== sni, LD36273p, Drosophila melanogaster ==

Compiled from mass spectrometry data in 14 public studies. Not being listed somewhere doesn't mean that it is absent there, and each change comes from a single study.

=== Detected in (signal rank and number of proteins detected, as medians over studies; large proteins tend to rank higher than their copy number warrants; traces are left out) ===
midgut; #720 of 2400 (1 study)
head; #1800 of 5300 (3 studies, 1100 to 2100)
testis; #1900 of 5700 (1 study)
whole body; #1800 of 4900 (2 studies, 1500 to 2100)
prepupa; #2200 of 6900 (1 study)
embryo; #1100 of 1600 (1 study)
flight muscle; #1300 of 2200 (1 study)
larva; #2000 of 5100 (2 studies, 1800 to 2100)
S2R+ cells; #1800 of 4200 (1 study)

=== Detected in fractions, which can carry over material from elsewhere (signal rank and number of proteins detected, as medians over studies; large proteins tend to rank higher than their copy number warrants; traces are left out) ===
L2-4 cells, soluble nuclear extract; #1000 of 3800 (1 study)

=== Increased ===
P. entomophila infection (16 h) vs uninfected [dissected guts of adult female Drosophila melanogaster]: 2x (n=5)

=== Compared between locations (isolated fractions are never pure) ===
jump muscle vs flight muscle [Drosophila melanogaster]: 1.7x lower (n=2)